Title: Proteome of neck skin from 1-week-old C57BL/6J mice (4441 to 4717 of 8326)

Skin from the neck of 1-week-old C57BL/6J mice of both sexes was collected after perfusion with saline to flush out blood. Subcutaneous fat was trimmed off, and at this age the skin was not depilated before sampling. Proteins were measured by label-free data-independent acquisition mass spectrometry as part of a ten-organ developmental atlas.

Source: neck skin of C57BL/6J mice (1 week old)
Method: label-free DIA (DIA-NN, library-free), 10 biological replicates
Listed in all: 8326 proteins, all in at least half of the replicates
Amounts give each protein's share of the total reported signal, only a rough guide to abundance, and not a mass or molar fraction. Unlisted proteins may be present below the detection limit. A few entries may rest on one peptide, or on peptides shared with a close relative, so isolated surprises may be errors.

Cachd1, VWFA and cache domain-containing protein 1 [Q6PDJ1]  15 ppm, detected in 5 of 10
Cldnd1, Claudin domain-containing protein 1 [Q9CQX5]  15 ppm
Lars2, Probable leucine--tRNA ligase, mitochondrial [Q8VDC0]  15 ppm
Taf15, TAF15 RNA polymerase II, TATA box binding protein (TBP)-associated factor [Q8BQ46]  15 ppm
Coq8a, Atypical kinase COQ8A, mitochondrial [Q60936]  15 ppm
Sh2d4a, SH2 domain-containing protein 4A [Q9D7V1]  15 ppm
Rpp30, Ribonuclease P protein subunit p30 [O88796]  15 ppm
Cds2, Phosphatidate cytidylyltransferase 2 [Q99L43]  15 ppm
Gde1, Glycerophosphodiester phosphodiesterase 1 [Q9JL56]  15 ppm
Mettl26, Methyltransferase-like 26 [Q9DCS2]  15 ppm
Galns, N-acetylgalactosamine-6-sulfatase [Q571E4]  15 ppm
Anapc7, Anaphase-promoting complex subunit 7 [Q9WVM3]  15 ppm
Akap11, A kinase (PRKA) anchor protein 11 [E9Q777]  15 ppm
Abcb7, Iron-sulfur clusters transporter ABCB7, mitochondrial [Q61102]  15 ppm
Me3, NADP-dependent malic enzyme, mitochondrial [Q8BMF3]  15 ppm
Coq8b, Atypical kinase COQ8B, mitochondrial [Q566J8]  15 ppm
Retreg3, Reticulophagy regulator 3 [Q9CQV4]  15 ppm
Dimt1, Dimethyladenosine transferase [Q9D0D4]  15 ppm
Mob2, MOB kinase activator 2 [Q8VI63]  15 ppm
Ppox, Protoporphyrinogen oxidase [P51175]  15 ppm
Moxd1, DBH-like monooxygenase protein 1 [Q9CXI3]  15 ppm
Tbc1d13, TBC1 domain family member 13 [Q8R3D1]  15 ppm
Gtf2e2, General transcription factor IIE subunit 2 [Q9D902]  14 ppm
Snapin, SNARE-associated protein Snapin [Q9Z266]  14 ppm
Cdc42ep4, Cdc42 effector protein 4 [Q9JM96]  14 ppm
Cog1, Conserved oligomeric Golgi complex subunit 1 [Q9Z160]  14 ppm
Dab2ip, Disabled homolog 2-interacting protein [Q3UHC7]  14 ppm
Scrn3, Secernin-3 [Q3TMH2]  14 ppm
Rpap3, RNA polymerase II-associated protein 3 [Q9D706]  14 ppm
Cks1b, Cyclin-dependent kinases regulatory subunit 1 [P61025]  14 ppm
Daam1, Disheveled-associated activator of morphogenesis 1 [Q8BPM0]  14 ppm
Zfr, Zinc finger RNA-binding protein [O88532]  14 ppm
Reep3, Receptor expression-enhancing protein 3 [Q99KK1]  14 ppm
Inpp1, Inositol polyphosphate 1-phosphatase [P49442]  14 ppm
Mrpl46, Large ribosomal subunit protein mL46 [Q9EQI8]  14 ppm
P10404, MLV-related proviral Env polyprotein  14 ppm
Higd1a, HIG1 domain family member 1A, mitochondrial [Q9JLR9]  14 ppm, detected in 9 of 10
Ctu2, Cytoplasmic tRNA 2-thiolation protein 2 [Q3U308]  14 ppm
Aldh1a7, Aldehyde dehydrogenase, cytosolic 1 [O35945]  14 ppm
Mdc1, Mediator of DNA damage checkpoint protein 1 [Q5PSV9]  14 ppm
Dhx16, RNA helicase [G3X8X0]  14 ppm
Acbd6, Acyl-CoA-binding domain-containing protein 6 [Q9D061]  14 ppm
Epm2aip1, EPM2A-interacting protein 1 [Q8VEH5]  14 ppm
Pex16, Peroxisomal membrane protein PEX16 [Q91XC9]  14 ppm
Sec14l4, SEC14-like protein 4 [Q8R0F9]  14 ppm
Yars2, Tyrosine--tRNA ligase, mitochondrial [Q8BYL4]  14 ppm
Jsrp1, Junctional sarcoplasmic reticulum protein 1 [Q3MI48]  14 ppm
Ephx3, Epoxide hydrolase 3 [Q3V1F8]  14 ppm
Agpat4, 1-acyl-sn-glycerol-3-phosphate acyltransferase delta [Q8K4X7]  14 ppm
Bag5, BAG family molecular chaperone regulator 5 [Q8CI32]  14 ppm
Pogz, Pogo transposable element with ZNF domain [Q8BZH4]  14 ppm
Wwp2, NEDD4-like E3 ubiquitin-protein ligase WWP2 [Q9DBH0]  14 ppm
Gng11, Guanine nucleotide-binding protein G(I)/G(S)/G(O) subunit gamma-11 [P61953]  14 ppm
Mad1l1, Mitotic spindle assembly checkpoint protein MAD1 [Q9WTX8]  14 ppm
Tmprss4, Transmembrane protease serine 4 [Q8VCA5]  14 ppm
Inpp5a, Inositol polyphosphate-5-phosphatase A [Q7TNC9]  14 ppm
Ecsit, Evolutionarily conserved signaling intermediate in Toll pathway, mitochondrial [Q9QZH6]  14 ppm
Sirpa, Tyrosine-protein phosphatase non-receptor type substrate 1 [P97797]  14 ppm
Trim47, E3 ubiquitin-protein ligase TRIM47 [Q8C0E3]  14 ppm
Cavin4, Caveolae-associated protein 4 [A2AMM0]  14 ppm
Zdhhc21, Palmitoyltransferase ZDHHC21 [Q9D270]  14 ppm
Nacc1, Nucleus accumbens-associated protein 1 [Q7TSZ8]  14 ppm
Gsdmd, Gasdermin-D [Q9D8T2]  14 ppm
Pdpn, Podoplanin [Q62011]  14 ppm, detected in 7 of 10
Rbm7, RNA-binding protein 7 [Q9CQT2]  14 ppm
Selenon, Selenoprotein N [D3Z2R5]  14 ppm
Ifi204, Interferon-activable protein 204 [P0DOV2]  14 ppm
Dcaf1, DDB1- and CUL4-associated factor 1 [Q80TR8]  14 ppm
Nufip2, FMR1-interacting protein NUFIP2 [Q5F2E7]  14 ppm
Bet1, BET1 homolog [O35623]  14 ppm
Med15, Mediator of RNA polymerase II transcription subunit 15 [Q924H2]  14 ppm
Ehmt2, Histone-lysine N-methyltransferase EHMT2 [Q9Z148]  14 ppm
Mrpl16, Large ribosomal subunit protein uL16m [Q99N93]  14 ppm
Mecp2, Methyl-CpG-binding protein 2 [Q9Z2D6]  14 ppm
Slc2a1, Solute carrier family 2, facilitated glucose transporter member 1 [P17809]  14 ppm
Ptdss1, Phosphatidylserine synthase 1 [Q99LH2]  14 ppm
Naa38, N-alpha-acetyltransferase 38, NatC auxiliary subunit [Q9D2U5]  14 ppm
Tubgcp3, Gamma-tubulin complex component 3 [P58854]  14 ppm
Pi4ka, Phosphatidylinositol 4-kinase alpha [E9Q3L2]  14 ppm
Thbd, Thrombomodulin [P15306]  14 ppm
P3h4, Endoplasmic reticulum protein SC65 [Q8K2B0]  14 ppm
Mrpl24, Large ribosomal subunit protein uL24m [Q9CQ06]  14 ppm
Rbm15, RNA-binding protein 15 [Q0VBL3]  14 ppm
Rab23, Ras-related protein Rab-23 [P35288]  14 ppm
Hebp2, Heme-binding protein 2 [Q9WU63]  14 ppm
Rnasek, Ribonuclease kappa [Q8K3C0]  14 ppm
Siglec1, Sialoadhesin [Q62230]  14 ppm
Sult1a1, Sulfotransferase 1A1 [P52840]  14 ppm
Hdac6, Protein deacetylase HDAC6 [Q9Z2V5]  14 ppm
Rabl6, Rab-like protein 6 [Q5U3K5]  14 ppm
Pigt, GPI-anchor transamidase component PIGT [Q8BXQ2]  14 ppm
Fgfbp1, Fibroblast growth factor-binding protein 1 [O70514]  14 ppm
Hspb2, Heat shock protein beta-2 [Q99PR8]  14 ppm
Ythdf1, YTH domain-containing family protein 1 [P59326]  14 ppm
Tbrg4, FAST kinase domain-containing protein 4 [Q91YM4]  14 ppm
Zkscan3, Zinc finger protein with KRAB and SCAN domains 3 [Q91VW9]  14 ppm
Ptpn2, Tyrosine-protein phosphatase non-receptor type 2 [Q06180]  14 ppm
Pald1, Paladin [P70261]  14 ppm
Nqo1, NAD(P)H dehydrogenase [quinone] 1 [Q64669]  14 ppm
Serinc3, Serine incorporator 3 [Q9QZI9]  14 ppm
Mrpl15, Large ribosomal subunit protein uL15m [Q9CPR5]  14 ppm
Naa40, N-alpha-acetyltransferase 40 [Q8VE10]  14 ppm
Eif4e2, Eukaryotic translation initiation factor 4E type 2 [Q8BMB3]  14 ppm
Ncbp3, Nuclear cap-binding protein subunit 3 [Q8BZR9]  14 ppm
Naa30, N-alpha-acetyltransferase 30 [Q8CES0]  14 ppm
Hoxc13/Hoxa13, Homeobox protein Hox-C13 [P50207]  14 ppm
Cdc42bpg, Serine/threonine-protein kinase MRCK gamma [Q80UW5]  14 ppm
Agpat1, 1-acyl-sn-glycerol-3-phosphate acyltransferase alpha [O35083]  14 ppm
Golga7, Golgin subfamily A member 7 [Q91W53]  14 ppm
Naaa, N-acylethanolamine-hydrolyzing acid amidase [Q9D7V9]  14 ppm
Dvl3, Segment polarity protein dishevelled homolog DVL-3 [Q61062]  14 ppm
Ipo8, Importin-8 [Q7TMY7]  14 ppm
Fnbp4, Formin-binding protein 4 [Q6ZQ03]  14 ppm
Tm4sf1, Transmembrane 4 L6 family member 1 [Q64302]  14 ppm, detected in 7 of 10
Srgap2, SLIT-ROBO Rho GTPase-activating protein 2 [Q91Z67]  14 ppm
Pdzd11, PDZ domain-containing protein 11 [Q9CZG9]  14 ppm
Ptk2b, Protein-tyrosine kinase 2-beta [Q9QVP9]  14 ppm
Popdc2, Popeye domain-containing protein 2 [Q9ES82]  14 ppm
Cwc27, Spliceosome-associated protein CWC27 homolog [Q3TKY6]  14 ppm
Pramel5, PRAME-like 5 [Q7TPY4]  14 ppm, detected in 8 of 10
Ppp4r2, Serine/threonine-protein phosphatase 4 regulatory subunit 2 [Q0VGB7]  14 ppm
Pfdn4, Prefoldin subunit 4 [Q3UWL8]  14 ppm
Kiaa1671, Uncharacterized protein KIAA1671 [Q8BRV5]  14 ppm
Aldh1l2, Mitochondrial 10-formyltetrahydrofolate dehydrogenase [Q8K009]  14 ppm
Pcdh1, Protocadherin 1 [Q8CFX3]  14 ppm
Lsm1, U6 snRNA-associated Sm-like protein LSm1 [Q8VC85]  14 ppm
Tmem167b, Protein kish-B [Q80X45]  14 ppm
Stab1, Stabilin-1 [Q8R4Y4]  14 ppm
Trip13, Pachytene checkpoint protein 2 homolog [Q3UA06]  14 ppm
Nab1, NGFI-A-binding protein 1 [Q61122]  14 ppm
Tes, Testin [P47226]  14 ppm
Prrc2a, Protein PRRC2A [Q7TSC1]  14 ppm
Pnpla2, Patatin-like phospholipase domain-containing protein 2 [Q8BJ56]  14 ppm
Sbf1, Myotubularin-related protein 5 [Q6ZPE2]  14 ppm
Zdhhc5, Palmitoyltransferase ZDHHC5 [Q8VDZ4]  14 ppm
Ivns1abp, Influenza virus NS1A-binding protein homolog [Q920Q8]  14 ppm
Ppp1r18, Phostensin [Q8BQ30]  14 ppm
Adhfe1, Hydroxyacid-oxoacid transhydrogenase, mitochondrial [Q8R0N6]  14 ppm
Lmod1, Leiomodin-1 [Q8BVA4]  14 ppm
Mipep, Mitochondrial intermediate peptidase [A6H611]  14 ppm
Nudt7, Peroxisomal coenzyme A diphosphatase NUDT7 [Q99P30]  14 ppm
Kctd1, BTB/POZ domain-containing protein KCTD1 [Q5M956]  14 ppm
Pcyox1l, Prenylcysteine oxidase 1-like [Q8C7K6]  14 ppm
Fyttd1, UAP56-interacting factor [Q91Z49]  14 ppm
Tprg1, Tumor protein p63-regulated gene 1 protein [Q8CB49]  14 ppm
Cntfr, Ciliary neurotrophic factor receptor subunit alpha [O88507]  14 ppm
Parp3, Protein mono-ADP-ribosyltransferase PARP3 [Q3ULW8]  14 ppm
Fcer1g, High affinity immunoglobulin epsilon receptor subunit gamma [P20491]  14 ppm
Phldb2, Pleckstrin homology-like domain family B member 2 [Q8K1N2]  14 ppm
Taf9, Transcription initiation factor TFIID subunit 9 [Q8VI33]  14 ppm
Mgat2, Alpha-1,6-mannosyl-glycoprotein 2-beta-N-acetylglucosaminyltransferase [Q921V5]  14 ppm
Ciao2b, Cytosolic iron-sulfur assembly component 2B [Q9D187]  14 ppm, detected in 9 of 10
Col5a2, Collagen alpha-2(V) chain [Q3U962]  14 ppm
Dtd1, D-aminoacyl-tRNA deacylase 1 [Q9DD18]  14 ppm
Pih1d1, PIH1 domain-containing protein 1 [Q9CQJ2]  14 ppm
Afap1l2, Actin filament-associated protein 1-like 2 [Q5DTU0]  14 ppm
Srbd1, S1 RNA-binding domain-containing protein 1 [Q497V5]  14 ppm
Lrch1, Leucine-rich repeat and calponin homology domain-containing protein 1 [P62046]  14 ppm
Taf7, Transcription initiation factor TFIID subunit 7 [Q9R1C0]  14 ppm
Mzt2, Mitotic-spindle organizing protein 2 [Q9CQ25]  14 ppm, detected in 8 of 10
Zc3h18, Zinc finger CCCH domain-containing protein 18 [Q0P678]  14 ppm
Mfap1a/Mfap1b, Microfibrillar-associated protein 1A [C0HKD8]  14 ppm
Clk3, Dual specificity protein kinase CLK3 [O35492]  14 ppm
Prmt3, Protein arginine N-methyltransferase 3 [Q922H1]  14 ppm
Usp19, Ubiquitin carboxyl-terminal hydrolase 19 [Q3UJD6]  14 ppm
Golga1, Golgin subfamily A member 1 [Q9CW79]  14 ppm
Cers2, Ceramide synthase 2 [Q924Z4]  14 ppm
Stx18, Syntaxin-18 [Q8VDS8]  14 ppm
Coq7, NADPH-dependent 3-demethoxyubiquinone 3-hydroxylase, mitochondrial [P97478]  14 ppm
Tcp11l2, T-complex protein 11-like protein 2 [Q8K1H7]  14 ppm
Mrps35, Small ribosomal subunit protein mS35 [Q8BJZ4]  14 ppm
Ints5, Integrator complex subunit 5 [Q8CHT3]  14 ppm
Ints9, Integrator complex subunit 9 [Q8K114]  14 ppm
Sap130, Histone deacetylase complex subunit SAP130 [Q8BIH0]  13 ppm
Flrt3, Leucine-rich repeat transmembrane protein FLRT3 [Q8BGT1]  13 ppm
Pola2, DNA polymerase alpha subunit B [P33611]  13 ppm
Mtmr6, Phosphatidylinositol-3,5-bisphosphate 3-phosphatase MTMR6 [Q8VE11]  13 ppm
Pdp1, [Pyruvate dehydrogenase [acetyl-transferring]]-phosphatase 1, mitochondrial [Q3UV70]  13 ppm
Gtf3c5, General transcription factor 3C polypeptide 5 [Q8R2T8]  13 ppm
Rfc1, Replication factor C subunit 1 [P35601]  13 ppm
Slc33a1, Acetyl-coenzyme A transporter 1 [Q99J27]  13 ppm
Exoc6b, Exocyst complex component 6B [A6H5Z3]  13 ppm
Mrps18b, Small ribosomal subunit protein mS40 [Q99N84]  13 ppm
Adam17, Disintegrin and metalloproteinase domain-containing protein 17 [Q9Z0F8]  13 ppm
Ube2q1, Ubiquitin-conjugating enzyme E2 Q1 [Q7TSS2]  13 ppm
Fam241a, Uncharacterized protein FAM241A [Q9CZL2]  13 ppm
Ddi1, Protein DDI1 homolog 1 [Q9DAF3]  13 ppm
Dapk3, Death-associated protein kinase 3 [O54784]  13 ppm
Ppil3, Peptidyl-prolyl cis-trans isomerase-like 3 [Q9D6L8]  13 ppm
H2-K1, H-2 class I histocompatibility antigen, K-B alpha chain [P01901]  13 ppm
Myo7b, Unconventional myosin-VIIb [Q99MZ6]  13 ppm, detected in 8 of 10
Bad, Bcl2-associated agonist of cell death [Q61337]  13 ppm
Muc4, Mucin-4 [Q8JZM8]  13 ppm, detected in 6 of 10
Alg10b, Dol-P-Glc:Glc(2)Man(9)GlcNAc(2)-PP-Dol alpha-1,2-glucosyltransferase [Q3UGP8]  13 ppm
Prkd2, Serine/threonine-protein kinase D2 [Q8BZ03]  13 ppm
Relch, RAB11-binding protein RELCH [Q148V7]  13 ppm
Mcat, Malonyl-CoA-acyl carrier protein transacylase, mitochondrial [Q8R3F5]  13 ppm
Brd3, Bromodomain-containing protein 3 [Q8K2F0]  13 ppm
Serpinb6e, Serine (or cysteine) peptidase inhibitor, clade B, member 6e [I7HJI3]  13 ppm
Pcdh7, Protocadherin 7 [A0A0A6YY83]  13 ppm
Krt84, Keratin, type II cuticular Hb4 [Q99M73]  13 ppm
Nceh1, Neutral cholesterol ester hydrolase 1 [Q8BLF1]  13 ppm
Pon1, Serum paraoxonase/arylesterase 1 [P52430]  13 ppm
Ypel5, Protein yippee-like 5 [P62700]  13 ppm
Gabarap, Gamma-aminobutyric acid receptor-associated protein [Q9DCD6]  13 ppm
Cracd, Capping protein-inhibiting regulator of actin dynamics [Q5PR69]  13 ppm, detected in 9 of 10
Cox7a2l, Cytochrome c oxidase subunit 7A2-like, mitochondrial [Q61387]  13 ppm
Itpkb, Kinase [B2RXC2]  13 ppm
Fdxr, NADPH:adrenodoxin oxidoreductase, mitochondrial [Q61578]  13 ppm
Gtf3c3, General transcription factor IIIC, polypeptide 3 [Q3TMP1]  13 ppm
Med17, Mediator of RNA polymerase II transcription subunit 17 [Q8VCD5]  13 ppm
Eef1akmt1, EEF1A lysine methyltransferase 1 [Q9CY45]  13 ppm
Chl1, Neural cell adhesion molecule L1-like protein [P70232]  13 ppm
Btk, Tyrosine-protein kinase BTK [P35991]  13 ppm, detected in 7 of 10
Eri3, ERI1 exoribonuclease 3 [Q8C460]  13 ppm
Itgb3, Integrin beta-3 [O54890]  13 ppm
Wfikkn2, WAP, Kazal, immunoglobulin, Kunitz and NTR domain-containing protein 2 [Q7TQN3]  13 ppm, detected in 7 of 10
Ctif, CBP80/20-dependent translation initiation factor [Q6PEE2]  13 ppm
Asap2, Arf-GAP with SH3 domain, ANK repeat and PH domain-containing protein 2 [Q7SIG6]  13 ppm, detected in 7 of 10
Eif2s3y, Eukaryotic translation initiation factor 2 subunit 3, Y-linked [Q9Z0N2]  13 ppm, detected in 6 of 10
Vps53, Vacuolar protein sorting-associated protein 53 homolog [Q8CCB4]  13 ppm
Cc2d1a, Coiled-coil and C2 domain-containing protein 1A [Q8K1A6]  13 ppm
Xirp1, Xin actin-binding repeat-containing protein 1 [O70373]  13 ppm
Cog4, Conserved oligomeric Golgi complex subunit 4 [Q8R1U1]  13 ppm
Meaf6, Chromatin modification-related protein MEAF6 [Q2VPQ9]  13 ppm, detected in 8 of 10
Kctd5, BTB/POZ domain-containing protein KCTD5 [Q8VC57]  13 ppm
Znf512, Zinc finger protein 512 [Q69Z99]  13 ppm
Dlg2, Disks large homolog 2 [Q91XM9]  13 ppm, detected in 8 of 10
Mmp14, Matrix metalloproteinase-14 [P53690]  13 ppm
Arih2, E3 ubiquitin-protein ligase ARIH2 [Q9Z1K6]  13 ppm
Arhgef6, Rho guanine nucleotide exchange factor 6 [Q8K4I3]  13 ppm
Htatip2, Protein HTATIP2 [Q9Z2G9]  13 ppm
Pip4p1, Type 1 phosphatidylinositol 4,5-bisphosphate 4-phosphatase [Q3TWL2]  13 ppm
Galc, Galactocerebrosidase [P54818]  13 ppm
Nup43, Nucleoporin Nup43 [P59235]  13 ppm
Rp2, Protein XRP2 [Q9EPK2]  13 ppm
Tle5, TLE family member 5 [P63002]  13 ppm
Clcc1, Chloride channel CLIC-like protein 1 [Q99LI2]  13 ppm
Ror2, Tyrosine-protein kinase transmembrane receptor ROR2 [Q9Z138]  13 ppm
Znf326, DBIRD complex subunit ZNF326 [O88291]  13 ppm
Ube2g2, Ubiquitin-conjugating enzyme E2 G2 [P60605]  13 ppm
Muc5b, Mucin 5, subtype B, tracheobronchial [E9Q5I3]  13 ppm
Nmnat3, Nicotinamide/nicotinic acid mononucleotide adenylyltransferase 3 [Q99JR6]  13 ppm
Dgkz, Diacylglycerol kinase zeta [Q80UP3]  13 ppm
Clec10a, C-type lectin domain family 10 member A [P49300]  13 ppm
Exog, Nuclease EXOG, mitochondrial [Q8C163]  13 ppm
Gdpd1, Lysophospholipase D GDPD1 [Q9CRY7]  13 ppm
Galm, Galactose mutarotase [Q8K157]  13 ppm
Alg11, GDP-Man:Man(3)GlcNAc(2)-PP-Dol alpha-1,2-mannosyltransferase [Q3TZM9]  13 ppm
Ccdc50, Coiled-coil domain-containing protein 50 [Q810U5]  13 ppm
Rnf123, E3 ubiquitin-protein ligase RNF123 [Q5XPI3]  13 ppm
Phip, PH-interacting protein [Q8VDD9]  13 ppm
Serpina3m, Serine protease inhibitor A3M [Q03734]  13 ppm
Cwh43, PGAP2-interacting protein [Q91YL7]  13 ppm
Tinagl1, Tubulointerstitial nephritis antigen-like [Q99JR5]  13 ppm
Chrne, Acetylcholine receptor subunit epsilon [P20782]  13 ppm
Sh3bgrl2, SH3 domain-binding glutamic acid-rich-like protein 2 [Q8BG73]  13 ppm
Ints8, Integrator complex subunit 8 [Q80V86]  13 ppm
Acp5, Tartrate-resistant acid phosphatase type 5 [Q05117]  13 ppm
Mrpl37, Large ribosomal subunit protein mL37 [Q921S7]  13 ppm
Fn3krp, Ketosamine-3-kinase [Q8K274]  13 ppm
Olr1, Oxidized low-density lipoprotein receptor 1 [Q9EQ09]  13 ppm, detected in 6 of 10
Jmjd6, Bifunctional arginine demethylase and lysyl-hydroxylase JMJD6 [Q9ERI5]  13 ppm
Pik3r1, Phosphatidylinositol 3-kinase regulatory subunit alpha [P26450]  13 ppm
Slc25a51, Mitochondrial nicotinamide adenine dinucleotide transporter SLC25A51 [Q5HZI9]  13 ppm
Mre11, Double-strand break repair protein MRE11 [Q61216]  13 ppm
Zc3h13, Zinc finger CCCH domain-containing protein 13 [E9Q784]  13 ppm
Cdk12, Cyclin-dependent kinase 12 [Q14AX6]  13 ppm
Mrpl55, Large ribosomal subunit protein mL55 [Q9CZ83]  13 ppm
Med30, Mediator of RNA polymerase II transcription subunit 30 [Q9CQI9]  13 ppm
Insr, Insulin receptor [P15208]  13 ppm
Top3b, DNA topoisomerase 3-beta-1 [Q9Z321]  13 ppm
Scly, Selenocysteine lyase [Q9JLI6]  13 ppm
Wapl, Wings apart-like protein homolog [Q65Z40]  13 ppm
Thtpa, Thiamine-triphosphatase [Q8JZL3]  13 ppm
Fzd2, Frizzled-2 [Q9JIP6]  13 ppm
Gpld1, Phosphatidylinositol-glycan-specific phospholipase D [O70362]  13 ppm